== Saccharomyces cerevisiae CDC28 – Cyclin-dependent kinase 1 ==

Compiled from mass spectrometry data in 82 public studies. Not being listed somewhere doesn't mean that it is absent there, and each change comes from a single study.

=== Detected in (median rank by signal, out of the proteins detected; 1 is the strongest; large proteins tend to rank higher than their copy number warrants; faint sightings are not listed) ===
* meiotic cells — #520 of 2600 (1 study)
* cultured cells — #890 of 3200 (74 studies, middle half 730 to 1100)

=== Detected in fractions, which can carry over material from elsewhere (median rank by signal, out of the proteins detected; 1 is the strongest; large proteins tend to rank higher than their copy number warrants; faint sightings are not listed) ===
* cultured cells, ribosomes — #280 of 1900 (1 study)
* cultured cells, carbonate-washed membranes — #640 of 2900 (1 study)
* cultured cells, soluble fraction — #760 of 2700 (1 study)
* cultured cells, nucleus — #900 of 3400 (1 study)
* cultured cells, crude membranes — #920 of 3500 (1 study)
* cultured cells, insoluble fraction — #920 of 3300 (1 study)

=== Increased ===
* 37 °C for 60 min vs 25 °C, Hsf1-depleted Msn2/4-deleted cells [Saccharomyces cerevisiae cells]: 2.1x (n=3)
* Hsf1 depletion with Msn2/Msn4 deletion vs wild type, at 37 °C for 60 min [Saccharomyces cerevisiae cells]: 2.3x (n=3)
* 42 °C for 30 min vs 25 °C, control strain [Saccharomyces cerevisiae anchor-away strain cells]: 1.7x (n=3)
* 42 °C for 30 min vs 25 °C, Hsf1-depleted Msn2/4-deleted cells [Saccharomyces cerevisiae anchor-away strain cells]: 1.5x (n=3)
* 10 h vs 0 h in sporulation medium [diploid SK1 budding yeast cells]: 1.6x (n=3)
* 41°C for 4 h vs 25°C, in wild-type [Saccharomyces cerevisiae BY4741 cells grown in YPD]: 1.8x (n=3)
* 2 ug/ml tunicamycin (3 h) vs untreated [whole-cell homogenate of Saccharomyces cerevisiae (strain SSY122) cells grown in SCD medium]: 1.6x (n=3)
* 37 °C vs 23 °C in wild type [mitochondria isolated from Saccharomyces cerevisiae YPH499 cells]: 1.8x (n=4)

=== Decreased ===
* 46 °C for 30 min vs 25 °C [soluble fraction of Saccharomyces cerevisiae cultures]: 5.8x (n=3)
* Hsf1 depletion with Msn2/Msn4 deletion vs wild type, at 42 °C for 60 min [Saccharomyces cerevisiae cells]: 1.8x (n=3)

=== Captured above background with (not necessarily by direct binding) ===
* Ama1-GFP pull-down vs Esp1-GFP pull-down [anti-GFP pull-downs from meiotic Saccharomyces cerevisiae SK1 cells arrested at metaphase I (Cdc20 depleted) 8 h in sporulation medium]: 3x (n=3)

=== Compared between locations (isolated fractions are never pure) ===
* Elo3-isolated ER membranes vs whole cell lysate [Saccharomyces cerevisiae cells expressing Elo3 bait grown in SCD complete medium]: 1.5x higher (n=3)
* Rtn1-isolated ER membranes vs whole cell lysate [Saccharomyces cerevisiae cells expressing Rtn1 bait grown in SCD complete medium]: 1.8x higher (n=3)

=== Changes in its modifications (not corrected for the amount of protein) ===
* Y19 phosphorylation (P00546): 8 days of starvation vs exponential growth, both untreated [Saccharomyces cerevisiae cells grown in SD medium]: 41x lower (n=3)